# Mus musculus Aldh18a1 (Delta-1-pyrroline-5-carboxylate synthase) (entries 1 to 225 of 451)

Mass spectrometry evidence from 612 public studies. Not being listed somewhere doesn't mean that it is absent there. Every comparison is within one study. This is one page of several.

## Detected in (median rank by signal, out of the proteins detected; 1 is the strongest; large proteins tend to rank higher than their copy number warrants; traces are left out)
NSC-34 cells	rank 97 of 6300 (1 study)
lymph node fibroblastic reticular cells	rank 81 of 2800 (1 study)
kidney medullary cells	rank 120 of 4200 (1 study)
activated CD4+ T cells	rank 150 of 4600 (2 studies, 140 to 150)
fibroblasts	rank 190 of 6400 (2 studies, 150 to 220)
mIMCD-3 cells	rank 180 of 5100 (2 studies, 160 to 200)
Ba/F3 cells	rank 190 of 4900 (3 studies, 180 to 210)
intestinal organoids	rank 190 of 4600 (3 studies, 130 to 220)
Y1 cells	rank 170 of 3400 (1 study)
LM3 cells	rank 230 of 5800 (1 study)
lung fibroblasts	rank 280 of 7100 (1 study)
KPK cells	rank 200 of 3700 (1 study)
small intestine epithelium	rank 230 of 4200 (2 studies, 220 to 240)
MIN6 cells	rank 270 of 5600 (2 studies, 120 to 410)
TtT/GF cells	rank 160 of 2000 (1 study)
LLC cells	rank 300 of 5500 (1 study)
colon epithelium (Mus musculus with Citrobacter rodentium)	rank 320 of 6300 (1 study)
reprogrammed hepatocytes	rank 250 of 3800 (1 study)
E0771 cells	rank 340 of 6000 (1 study)
KP-1 cells	rank 270 of 3600 (1 study)
pancreas	rank 320 of 4800 (4 studies, 140 to 450)
cytotoxic T cells	rank 370 of 6600 (5 studies, 320 to 410)
BMA3.1A7 cells	rank 340 of 5500 (1 study)
B16-F10 cells	rank 390 of 7400 (1 study)
Neuro-2a cells	rank 340 of 5200 (4 studies, 180 to 370)
naive CD4+ T cells	rank 290 of 3800 (3 studies, 180 to 900)
blood progenitor cells	rank 440 of 8300 (1 study)
cortical neurons (Mus musculus with West Nile virus)	rank 350 of 4800 (1 study)
MEF cells	rank 370 of 5100 (1 study)
T-cell blasts	rank 330 of 4100 (1 study)
Th2 cells	rank 440 of 7200 (2 studies)
sublingual gland	rank 320 of 3900 (1 study)
small intestine	rank 410 of 6000 (2 studies, 240 to 590)
cancer-associated fibroblasts	rank 400 of 5500 (1 study)
submandibular gland	rank 340 of 3900 (1 study)
small cell lung cancer cells	rank 420 of 5700 (1 study)
ML-1 cells	rank 470 of 7000 (1 study)
neural stem cells	rank 340 of 3700 (4 studies, 140 to 1700)
B16 cells	rank 420 of 5600 (1 study)
mixed forebrain culture	rank 330 of 3300 (1 study)
activated splenocytes	rank 410 of 5000 (1 study)
pancreatic islets	rank 430 of 5500 (7 studies, 170 to 820)
iKras PDAC cells	rank 430 of 5100 (1 study)
Paneth cells (Mus musculus with Salmonella enterica)	rank 430 of 4600 (1 study)
RAW264.7 cells	rank 440 of 4900 (5 studies, 120 to 910)
Paneth cells	rank 440 of 4600 (1 study)
CT26 cells	rank 300 of 2100 (1 study)
embryonic fibroblasts	rank 450 of 4800 (26 studies, middle half 320 to 600)
jejunum	rank 440 of 4500 (4 studies, 130 to 2100)
primary myoblasts	rank 470 of 5000 (2 studies, 320 to 620)
pre-B cells	rank 370 of 3100 (1 study)
spinal cord stem cell cultures	rank 470 of 4900 (1 study)
IMG microglial cells	rank 590 of 7700 (2 studies, 400 to 790)
preCFU-E bone marrow progenitors	rank 450 of 4400 (1 study)
induced regulatory T cells	rank 420 of 3800 (1 study)
NCU10K cells	rank 410 of 3600 (1 study)
lymph node T cells	rank 580 of 7000 (1 study)
retinal progenitor cells	rank 480 of 4700 (1 study)
PMJ2-R cells	rank 140 of 370 (1 study)
lung adenocarcinoma cells	rank 520 of 5500 (1 study)
pericytes	rank 500 of 5000 (1 study)
embryo head	rank 610 of 7400 (1 study)
colon epithelial cells	rank 490 of 4700 (5 studies, 390 to 690)
NIH-3T3 cells	rank 470 of 4300 (9 studies, middle half 340 to 590)
T cells	rank 570 of 6100 (3 studies, 530 to 740)
immortalized macrophages	rank 430 of 3400 (2 studies, 400 to 450)
activated B cells	rank 650 of 7800 (2 studies, 640 to 660)
Th17 cells	rank 500 of 4600 (2 studies, 470 to 520)
CLU177 cells	rank 480 of 4100 (1 study)
intestine	rank 590 of 6000 (4 studies, 190 to 740)
proximal colon	rank 590 of 5900 (1 study)
skin fibroblasts	rank 570 of 5400 (1 study)
somites	rank 680 of 7500 (1 study)
anterior presomitic mesoderm	rank 680 of 7500 (1 study)
MH22a cells	rank 630 of 6300 (1 study)
N9 microglia	rank 640 of 6300 (1 study)
neuroblastoma tumor	rank 730 of 8200 (2 studies, 550 to 920)
MutuDC cells	rank 650 of 6400 (1 study)
Pfa1 cells	rank 520 of 4100 (1 study)
hematopoietic progenitor cells	rank 660 of 6600 (1 study)
immortalized bone marrow-derived macrophages	rank 550 of 4400 (5 studies, 540 to 1400)
natural killer cells	rank 570 of 4600 (2 studies, 450 to 690)
cardiac endothelial cells	rank 390 of 2100 (1 study)
embryo	rank 640 of 5700 (1 study)
gastruloids	rank 610 of 5000 (1 study)
lineage-negative bone marrow cells	rank 550 of 4000 (1 study)
pluripotent stem cells	rank 750 of 7000 (1 study)
fetal liver HSPCs	rank 550 of 3800 (1 study)
head	rank 680 of 5800 (1 study)
C2C12 cells	rank 720 of 6100 (2 studies, 710 to 740)
tenocytes	rank 730 of 6200 (1 study)
hepatocellular carcinoma tumor	rank 310 of 1100 (1 study)
MPC3 cells	rank 490 of 2500 (1 study)
lacrimal gland	rank 370 of 1500 (1 study)
posterior presomitic mesoderm	rank 840 of 7400 (1 study)
naive CD8+ T cells	rank 670 of 4700 (2 studies, 540 to 790)
CD8+ T cells	rank 790 of 6500 (15 studies, middle half 530 to 990)
bone marrow inflammatory monocytes	rank 800 of 6700 (1 study)
thalamus	rank 920 of 8800 (1 study)
colon (Mus musculus with Citrobacter rodentium)	rank 690 of 4700 (1 study)
pancreatic epithelial cells	rank 740 of 5400 (1 study)
primary neurons	rank 980 of 9200 (1 study)
podocytes	rank 890 of 7400 (1 study)
spinal cord neural stem cells	rank 760 of 5400 (1 study)
muscle stem cells	rank 860 of 6900 (1 study)
EpH4 cells	rank 440 of 1800 (1 study)
RIL-175 cells	rank 460 of 1900 (1 study)
cortical neurons	rank 740 of 4900 (9 studies, middle half 430 to 1200)
distal colon	rank 820 of 6000 (1 study)
γδT17 cells	rank 830 of 6100 (1 study)
dorsal root ganglion	rank 960 of 7900 (3 studies, 690 to 2200)
hippocampal neurons	rank 940 of 7300 (2 studies, 670 to 1200)
osteoclasts	rank 650 of 3400 (1 study)
alveolar macrophages	rank 720 of 4000 (1 study)
cortical cultures	rank 740 of 4200 (1 study)
colon absorptive progenitor cells	rank 460 of 1600 (1 study)
BV-2 cells	rank 880 of 6000 (5 studies, 420 to 1400)
lung tumor	rank 810 of 5000 (2 studies, 680 to 940)
cardiac outflow tract	rank 910 of 6200 (1 study)
forepaw	rank 680 of 3500 (1 study)
preMegE bone marrow progenitors	rank 760 of 4200 (1 study)
cortical cultures (Mus musculus with Human alphaherpesvirus 1)	rank 750 of 4100 (1 study)
colon crypt stem cells	rank 480 of 1600 (1 study)
C2C12 myotubes	rank 720 of 3700 (4 studies, 620 to 1500)
granulosa cells	rank 680 of 3200 (1 study)
spleen	rank 950 of 6300 (12 studies, middle half 800 to 1200)
CD4+ T cells	rank 940 of 6100 (9 studies, middle half 860 to 1200)
bone marrow pro/pre-B cells	rank 780 of 4200 (1 study)
AML cells	rank 920 of 5600 (1 study)
pulmonary artery smooth muscle cells	rank 580 of 2200 (1 study)
bEnd.3 cells	rank 900 of 5300 (2 studies, 880 to 920)
3T3-L1 adipocytes	rank 670 of 3000 (1 study)
paw skin	rank 1000 of 6900 (2 studies, 980 to 1100)
pancreatic cancer organoids	rank 900 of 5100 (1 study)
intestinal epithelial cells	rank 1100 of 7300 (1 study)
lung tumor-derived cells	rank 540 of 1800 (1 study)
RAW264.7 cells (Mus musculus with Streptococcus suis)	rank 680 of 2800 (1 study)
cortical astrocytes	rank 1000 of 6500 (1 study)
large intestine	rank 1100 of 7300 (1 study)
colon secretory progenitor cells	rank 440 of 1100 (1 study)
B cells	rank 1000 of 6000 (3 studies, 830 to 1600)
gastric epithelial cells	rank 870 of 4400 (1 study)
calvarial osteoblasts	rank 920 of 4800 (1 study)
embryonic stem cells	rank 940 of 5000 (25 studies, middle half 590 to 1200)
Hoxb8-FL cells	rank 680 of 2600 (1 study)
AML12 cells	rank 870 of 4100 (3 studies, 500 to 980)
embryonic cerebral cortex	rank 1100 of 6200 (2 studies, 1000 to 1100)
blastocyst	rank 920 of 4300 (2 studies, 850 to 990)
Pfa1 embryonic fibroblasts	rank 620 of 1900 (1 study)
muscle satellite cells	rank 730 of 2700 (1 study)
J774A.1 cells	rank 1100 of 5900 (1 study)
colon enterocytes	rank 550 of 1500 (1 study)
spleen B cells	rank 1100 of 5900 (2 studies, 1000 to 1200)
spermatogonia	rank 1100 of 5900 (2 studies, 730 to 1500)
intestinal villus	rank 480 of 1000 (1 study)
bone marrow	rank 1000 of 4400 (4 studies, 710 to 1400)
pancreatic cancer cells	rank 1300 of 7100 (1 study)
Purkinje cells	rank 780 of 2600 (1 study)
liver-recruited macrophages	rank 1000 of 4600 (1 study)
aorta	rank 1000 of 4600 (2 studies, 810 to 1300)
thymus	rank 1400 of 7800 (3 studies, 760 to 1500)
cultured hippocampal neurons	rank 1000 of 4400 (1 study)
hepatoma cells	rank 1400 of 8600 (1 study)
ovary	rank 1300 of 6900 (2 studies, 1100 to 1400)
ileum	rank 630 of 1600 (3 studies, 300 to 660)
bone marrow-derived macrophages	rank 1200 of 5100 (11 studies, middle half 1100 to 1700)
activated T cells	rank 780 of 2300 (1 study)
colon	rank 940 of 3300 (12 studies, middle half 770 to 1000)
monocytic MDSCs	rank 710 of 1900 (1 study)
stomach	rank 1400 of 7700 (3 studies, 1300 to 1800)
splenic red pulp macrophages	rank 1300 of 6400 (1 study)
inhibitory forebrain neurons	rank 1000 of 3800 (1 study)
leukemia stem cells	rank 1300 of 6100 (2 studies, 760 to 1800)
blood myeloid cells	rank 1300 of 6000 (1 study)
Hepa 1-6 cells	rank 1300 of 6100 (2 studies, 230 to 2400)
spinal cord macrophages	rank 1600 of 8400 (1 study)
neocortex	rank 1200 of 5100 (1 study)
macrophages	rank 1300 of 5500 (2 studies, 1100 to 1500)
back skin	rank 1100 of 3600 (1 study)
reticulocytes	rank 800 of 2000 (1 study)
nucleus accumbens	rank 1300 of 5400 (1 study)
femur	rank 1400 of 6200 (1 study)
C2C12 myoblasts	rank 750 of 1700 (1 study)
forearm bone	rank 1500 of 6400 (1 study)
Hoxb8 progenitor cells	rank 1300 of 4800 (1 study)
cortico-hippocampal neurons	rank 1200 of 3800 (1 study)
spleen T cells	rank 1100 of 3300 (1 study)
lens	rank 1000 of 3100 (2 studies, 750 to 1300)
pelvis	rank 1500 of 6100 (1 study)
ileum (Mus musculus with Schistosoma mansoni)	rank 630 of 1100 (1 study)
preosteoclasts	rank 1500 of 5600 (1 study)
GT1-7 cells	rank 1200 of 3700 (1 study)
bone marrow-derived dendritic cells (Mus musculus with Murine coronavirus)	rank 1000 of 2600 (1 study)
Hoxb8-derived macrophages	rank 1400 of 5100 (2 studies, 1200 to 1700)
marginal zone B cells	rank 1400 of 4900 (1 study)
splenic marginal zone B cells	rank 1400 of 4900 (1 study)
corpus callosum	rank 1500 of 5100 (2 studies, 1200 to 1700)
LSK hematopoietic stem and progenitor cells	rank 800 of 1500 (1 study)
bone marrow-derived dendritic cells	rank 1100 of 2900 (2 studies, 1000 to 1200)
calvaria	rank 1400 of 4600 (1 study)
cecum	rank 1400 of 4200 (1 study)
intestinal crypts	rank 1300 of 3800 (2 studies, 930 to 1700)
prefrontal cortex	rank 1700 of 5600 (4 studies, 1300 to 2100)
frontal cortex	rank 1600 of 5400 (2 studies, 1000 to 2200)
cultured microglia	rank 1900 of 7000 (1 study)
alveolar type 2 cells	rank 1400 of 3700 (1 study)
hepatocytes	rank 1900 of 6600 (3 studies, 1000 to 4400)
bone marrow monocytes	rank 1500 of 4100 (1 study)
midbrain	rank 1700 of 5100 (1 study)
microglia	rank 1800 of 5600 (8 studies, middle half 1300 to 2500)
tendon	rank 1300 of 3000 (2 studies, 870 to 1800)
cortical projection neurons	rank 930 of 1400 (1 study)
diaphragm	rank 1900 of 6100 (1 study)
hippocampal slice culture	rank 1000 of 1800 (1 study)
sperm	rank 1600 of 4200 (3 studies, 1200 to 3300)
skin	rank 1300 of 2600 (4 studies, 1100 to 1700)
brain	rank 1900 of 5600 (37 studies, middle half 1500 to 2000)
colonic mucus	rank 980 of 1500 (1 study)
hypothalamus	rank 2000 of 6200 (6 studies, 880 to 2500)
bone marrow-derived macrophages (Mus musculus with Mycobacterium avium)	rank 1200 of 2100 (1 study)
tail tendon	rank 1200 of 2300 (1 study)
striatum	rank 2000 of 5700 (7 studies, 1200 to 2700)
mast cells	rank 2100 of 6600 (1 study)
cerebral cortex	rank 1800 of 4800 (14 studies, middle half 1300 to 2500)
heart	rank 1800 of 4600 (8 studies, middle half 1400 to 2300)